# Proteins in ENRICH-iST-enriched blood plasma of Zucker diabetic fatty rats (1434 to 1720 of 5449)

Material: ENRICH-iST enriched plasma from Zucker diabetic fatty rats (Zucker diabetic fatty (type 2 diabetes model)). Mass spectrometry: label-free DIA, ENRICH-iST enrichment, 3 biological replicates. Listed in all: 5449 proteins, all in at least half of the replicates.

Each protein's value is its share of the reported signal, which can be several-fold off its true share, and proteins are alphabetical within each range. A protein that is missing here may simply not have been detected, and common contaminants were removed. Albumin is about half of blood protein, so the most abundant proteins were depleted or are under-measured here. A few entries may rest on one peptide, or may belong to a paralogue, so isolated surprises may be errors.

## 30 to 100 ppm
AABR07034729.1 Ig-like domain-containing protein
AABR07065782.1 Ig-like domain-containing protein
Abcc1 Multidrug resistance-associated protein 1
Abcc4 ATP-binding cassette subfamily C member 4
Abi1 Abl interactor 1
Abi3bp ABI family member 3 binding protein
Acad9 Complex I assembly factor ACAD9, mitochondrial
Aco1 Cytoplasmic aconitate hydratase
Acot9 Acyl-CoA thioesterase 9
Acp1 Low molecular weight phosphotyrosine protein phosphatase
Acp5 Tartrate-resistant acid phosphatase type 5
Actr1a Alpha-centractin
Adgre5 Adhesion G protein-coupled receptor E5
Aga N(4)-(Beta-N-acetylglucosaminyl)-L-asparaginase
Ahnak AHNAK nucleoprotein
Ak3 GTP:AMP phosphotransferase AK3, mitochondrial
Akr1b1 Aldo-keto reductase family 1 member B1
Ap2m1 AP-2 complex subunit mu
Arap1 ArfGAP with RhoGAP domain, ankyrin repeat and PH domain 1
Arcn1 Coatomer subunit delta
Arl6ip1 ADP-ribosylation factor like GTPase 6 interacting protein 1
Armc6 Armadillo repeat containing 6
Arpc1a Actin-related protein 2/3 complex subunit 1A
Art3 NAD(P)(+)--arginine ADP-ribosyltransferase
Asph Aspartate-beta-hydroxylase
Ass1 Argininosuccinate synthase
Atad3a ATPase family AAA domain-containing protein 3A
Atic Bifunctional purine biosynthesis protein ATIC
Atp11a Phospholipid-transporting ATPase
Atp6v1b2 V-type proton ATPase subunit B, brain isoform
Bag6 Large proline-rich protein BAG6
Bcl2l13 BCL2 like 13
Bles03 UPF0696 protein C11orf68 homolog
Bmp1 Metalloendopeptidase
Bzw2 eIF5-mimic protein 1
C2cd2l C2CD2-like
Ccdc6 Coiled-coil domain containing 6
Ccdc9 Coiled-coil domain containing 9
Ccdc90b Coiled-coil domain-containing protein 90B, mitochondrial
Cdh17 Cadherin-17
Celf2 CUGBP Elav-like family member 2
Cers2 Ceramide synthase 2
Cltb Clathrin light chain B
Cnpy3 Canopy FGF signaling regulator 3
Cuta Protein CutA
Cux1-ps1 Protein CASP
Cxadrl1 Coxsackievirus and adenovirus receptor-like
Defa Neutrophil antibiotic peptide NP-2
Denr Density-regulated protein
Dera deoxyribose-phosphate aldolase
Dgkh Diacylglycerol kinase
Dlg1 Disks large homolog 1
Dynlrb1 Dynein light chain roadblock-type 1
Echdc1 Ethylmalonyl-CoA decarboxylase
Ehbp1l1 EH domain binding protein 1-like 1
Eif1a Eukaryotic translation initiation factor 1A
Elmo1 Engulfment and cell motility 1
Emc1 ER membrane protein complex subunit 1
Emc7 ER membrane protein complex subunit 7
Eml4 EMAP like 4
ENSRNOG00000062853 Ig-like domain-containing protein
ENSRNOG00000063713 Ig-like domain-containing protein
ENSRNOG00000064389 Ig-like domain-containing protein
ENSRNOG00000066406 Ig-like domain-containing protein
ENSRNOG00000067504 Ig-like domain-containing protein
ENSRNOG00000067934 Ig-like domain-containing protein
Erlin2 Erlin-2
Ermp1 Endoplasmic reticulum metallopeptidase 1
F2rl3 Proteinase-activated receptor 4
Fahd2a Oxaloacetate tautomerase Fahd2a, mitochondrial
Fam120a Family with sequence similarity 120A
Fam172a Family with sequence similarity 172, member A
Farsb Phenylalanine--tRNA ligase beta subunit
Fdps Farnesyl pyrophosphate synthase
Fhl3 Four and a half LIM domains 3
Fis1 Mitochondrial fission 1 protein
Fubp1 Far upstream element-binding protein 1
Fyn Tyrosine-protein kinase Fyn
G3bp2 G3BP stress granule assembly factor 2
Gabarapl2 Gamma-aminobutyric acid receptor-associated protein-like 2
Galnt7 N-acetylgalactosaminyltransferase 7
Gars1 Glycine--tRNA ligase
Gde1 Glycerophosphodiester phosphodiesterase 1
Gdi1 Rab GDP dissociation inhibitor alpha
Gdpd2 Glycerophosphodiester phosphodiesterase domain containing 2
Get3 ATPase Get3
Gga2 Golgi associated, gamma adaptin ear containing, ARF binding protein 2
Ggt5 Glutathione hydrolase 5 proenzyme
Gls Glutaminase kidney isoform, mitochondrial
Gm2a GM2 ganglioside activator
Gmfg Glia maturation factor gamma
Gmppb GDP-mannose pyrophosphorylase B
Gns N-acetylglucosamine-6-sulfatase
Golga4 Golgin subfamily A member 4
Gpi Glucose-6-phosphate isomerase
Grk6 G protein-coupled receptor kinase 6
Gstz1 Maleylacetoacetate isomerase
Hars1 Histidine--tRNA ligase, cytoplasmic
Hexa Beta-hexosaminidase subunit alpha
Hmgcs2 Hydroxymethylglutaryl-CoA synthase, mitochondrial
Hnrnpa2b1 Heterogeneous nuclear ribonucleoproteins A2/B1
Hook3 Hook microtubule-tethering protein 3
Hprt1 Hypoxanthine-guanine phosphoribosyltransferase
Hras GTPase HRas
Hspg2 Heparan sulfate proteoglycan 2
Htra1 Serine protease HTRA1
Hypk Huntingtin interacting protein K
Iars1 isoleucine--tRNA ligase
Ifi47 Interferon gamma inducible protein 47
Ipo5 Importin 5
Itm2b Integral membrane protein 2B
Jak2 Tyrosine-protein kinase JAK2
Kcnab1 Voltage-gated potassium channel subunit beta-1
Kdr Vascular endothelial growth factor receptor 2
Krtdap Keratinocyte differentiation-associated protein
Lama4 Laminin subunit alpha 4
Lamtor2 Late endosomal/lysosomal adaptor, MAPK and MTOR activator 2
Lamtor5 Ragulator complex protein LAMTOR5
Ldlr Low-density lipoprotein receptor
Lnpep Leucyl-cystinyl aminopeptidase
LOC103694176 60 kDa heat shock protein, mitochondrial
LOC685203 Small membrane A-kinase anchor protein
Lonp1 Lon protease homolog, mitochondrial
Lox Protein-lysine 6-oxidase
Lpcat1 Lysophosphatidylcholine acyltransferase 1
Lpl Lipoprotein lipase
Lrrc17 Leucine rich repeat containing 17
Lrrc57 Leucine-rich repeat-containing protein 57
Lrrc8c Volume-regulated anion channel subunit LRRC8C
Lrrfip1 Leucine-rich repeat flightless-interacting protein 1
Lrrfip2 Leucine-rich repeat flightless-interacting protein 2
Lsm7 LSM7 homolog, U6 small nuclear RNA and mRNA degradation associated
Lyrm4 LYR motif containing 4
Map2k4 Dual specificity mitogen-activated protein kinase kinase 4
Map4k1 Mitogen-activated protein kinase kinase kinase kinase 1
Mapk3 Mitogen-activated protein kinase 3
Mgam Maltase-glucoamylase
Mgat2 Alpha-1,6-mannosyl-glycoprotein 2-beta-N-acetylglucosaminyltransferase
Micall2 MICAL-like protein 2
Micos13 MICOS complex subunit MIC13
Mlec Malectin
Mmp19 Matrix metallopeptidase 19
Mtch2 Mitochondrial carrier 2
Mthfd1l formate--tetrahydrofolate ligase
Myct1 Myc target 1
Myo5a Unconventional myosin-Va
Myo6 Unconventional myosin-VI
Naga Alpha-N-acetylgalactosaminidase
Nans N-acetylneuraminate synthase
Nav1 Neuron navigator 1
Nck1 Cytoplasmic protein
Ncln BOS complex subunit NCLN
Ndufa10 NADH dehydrogenase [ubiquinone] 1 alpha subcomplex subunit 10, mitochondrial
Ndufa11 NADH dehydrogenase [ubiquinone] 1 alpha subcomplex subunit 11
Ndufa5 NADH dehydrogenase [ubiquinone] 1 alpha subcomplex subunit 5
Ndufa9 NADH dehydrogenase [ubiquinone] 1 alpha subcomplex subunit 9, mitochondrial
Ndufab1 Acyl carrier protein
Ndufb7 NADH dehydrogenase [ubiquinone] 1 beta subcomplex subunit 7
Ndufv1 NADH dehydrogenase [ubiquinone] flavoprotein 1, mitochondrial
Nhlrc2 NHL repeat containing 2
Nipsnap2 Glioblastoma amplified sequence
Nras GTPase NRas
Nsdhl Sterol-4-alpha-carboxylate 3-dehydrogenase, decarboxylating
Nt5c 5', 3'-nucleotidase, cytosolic
Ostf1 Osteoclast-stimulating factor 1
Paics Bifunctional phosphoribosylaminoimidazole carboxylase/phosphoribosylaminoimidazole succinocarboxamide synthetase
Park7 Parkinson disease protein 7 homolog
Pcyox1 Prenylcysteine oxidase 1
Pdcd5 Programmed cell death 5
Pde3a cGMP-inhibited 3',5'-cyclic phosphodiesterase 3A
Pde6d Retinal rod rhodopsin-sensitive cGMP 3',5'-cyclic phosphodiesterase subunit delta
Pdhx Dihydrolipoamide acetyltransferase component of pyruvate dehydrogenase complex
Pfdn1 Prefoldin subunit 1
Pfdn2 Prefoldin subunit 2
Pitpnm2 Phosphatidylinositol transfer protein, membrane-associated 2
Plcb3 1-phosphatidylinositol 4,5-bisphosphate phosphodiesterase beta-3
Ppp1r9b Neurabin-2
Ppp2ca Serine/threonine-protein phosphatase 2A catalytic subunit alpha isoform
Prcp Prolylcarboxypeptidase
Prpsap2 Phosphoribosyl pyrophosphate synthase-associated protein 2
Prrc2c Proline-rich coiled-coil 2C
Prxl2a Peroxiredoxin-like 2A
Psmb4 Proteasome subunit beta type-4
Psmc4 26S proteasome regulatory subunit 6B
Psmc5 26S proteasome regulatory subunit 8
Psmd11 26S proteasome non-ATPase regulatory subunit 11
Psme1-ps1 Proteasome (prosome, macropain) activator subunit 1 (PA28 alpha), pseudogene 1
Ptges3 Prostaglandin E synthase 3
Ptpra Receptor-type tyrosine-protein phosphatase alpha
Ptrh2 aminoacyl-tRNA hydrolase
Ptrhd1 aminoacyl-tRNA hydrolase
Rab11fip1 Rab11 family-interacting protein 1
Rab29 Ras-related protein Rab-7L1
Rab5b RAB5B, member RAS oncogene family
RGD1559575 Similar to novel protein
Rpia ribose-5-phosphate isomerase
Rpl13a Large ribosomal subunit protein uL13
Rpl7a Large ribosomal subunit protein eL8
Rpl9 Large ribosomal subunit protein uL6
Rps2 Small ribosomal subunit protein uS5
Rps21 Small ribosomal subunit protein eS21
Rps3a Small ribosomal subunit protein eS1
RT1-Aw2 Class I histocompatibility antigen, Non-RT1.A alpha-1 chain
Rwdd4 RWD domain-containing protein 4
Sccpdh Saccharopine dehydrogenase-like oxidoreductase
Scpep1 Retinoid-inducible serine carboxypeptidase
Sdf2l1 Stromal cell-derived factor 2-like 1
Sec16a Protein transport protein sec16
Sel1l Protein sel-1 homolog 1
Sema4g Semaphorin 4G
Septin6 Septin
Serpinb6a Serpin family B member 6A
Serpinb9 Serpin family B member 9
Sh3pxd2b SH3 and PX domains 2B
Shoc2 Leucine-rich repeat protein SHOC-2
Slc12a4 Solute carrier family 12 member 4
Slk STE20-like serine/threonine-protein kinase
Smpd1 Sphingomyelin phosphodiesterase
Spn Leukosialin
Ssbp1 Single-stranded DNA-binding protein, mitochondrial
Stat5b Signal transducer and activator of transcription 5B
Stx4 Syntaxin-4
Stx8 Syntaxin-8
Svil Supervillin
Syap1 Synapse associated protein 1
Taf15 TATA-box binding protein associated factor 15
Tardbp TAR DNA-binding protein 43
Tek receptor protein-tyrosine kinase
Tfg Trafficking from ER to golgi regulator
Timm13 Mitochondrial import inner membrane translocase subunit Tim13
Timm44 Mitochondrial import inner membrane translocase subunit TIM44
Tm9sf2 Transmembrane 9 superfamily member 2
Tm9sf4 Transmembrane 9 superfamily member 4
Tmc6 Transmembrane channel-like protein
Tmco1 Calcium load-activated calcium channel
Tmem9b TMEM9 domain family, member B
Tmx3 Thioredoxin-related transmembrane protein 3
Tmx4 Thioredoxin-related transmembrane protein 4
Tomm22 Mitochondrial import receptor subunit TOM22 homolog
Tomm40 Mitochondrial import receptor subunit TOM40 homolog
Tpd52l2 Tumor protein D54
Trip11 Thyroid hormone receptor interactor 11
Tsc22d4 TSC22 domain family protein 4
Tspan13/Tspan31 Tetraspanin-13
Tubb6 Tubulin beta chain
Ubb/Rps27a/Uba52/… Polyubiquitin-B
Ubl4a Ubiquitin-like protein 4A
Ubxn6 UBX domain protein 6
Upf1 UPF1, RNA helicase and ATPase
Upf2 UPF2, regulator of nonsense mediated mRNA decay
Usp14 Ubiquitin carboxyl-terminal hydrolase
Vasn Vasorin
Vcam1 Vascular cell adhesion protein 1
Vcpip1 Deubiquitinating protein VCPIP1
Vps13a Vacuolar protein sorting 13 homolog A
Yipf4 Protein YIPF4
Zdhhc13 Palmitoyltransferase

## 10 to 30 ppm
Actr1b Actin related protein 1B
Amy1 Alpha-amylase
Ate1 Arginyl-tRNA--protein transferase 1
Atp6v1e1 V-type proton ATPase subunit E 1
Cblb E3 ubiquitin-protein ligase CBL-B
Cct7 T-complex protein 1 subunit eta
Cfp Complement factor properdin
Creld1 Protein disulfide isomerase Creld1
Eef1e1 Eukaryotic translation elongation factor 1 epsilon 1
ENSRNOG00000064245 Ig-like domain-containing protein
Ephx1 Epoxide hydrolase 1
Fah Fumarylacetoacetase
Fam177a1 Family with sequence similarity 177, member A1
Fxn Frataxin, mitochondrial
Galk1 Galactokinase 1
Gnai3 Guanine nucleotide-binding protein G(i) subunit alpha-3
Gng12 Guanine nucleotide-binding protein subunit gamma
Grn Progranulin
Impdh2 Inosine-5'-monophosphate dehydrogenase 2
Lrrc40 Leucine rich repeat containing 40
Map2k3 Mitogen activated protein kinase kinase 3
Mcrip1 Mapk-regulated corepressor-interacting protein 1
Nap1l1 Nucleosome assembly protein 1-like 1
Ngp Neutrophilic granule protein
Rpl22 Large ribosomal subunit protein eL22
Rps10 Small ribosomal subunit protein eS10
Scfd1 Sec1 family domain-containing protein 1
Sh2d1b2 Uncharacterized LOC102556681
Tspo Translocator protein
Vti1a Vesicle transport through interaction with t-SNAREs homolog 1A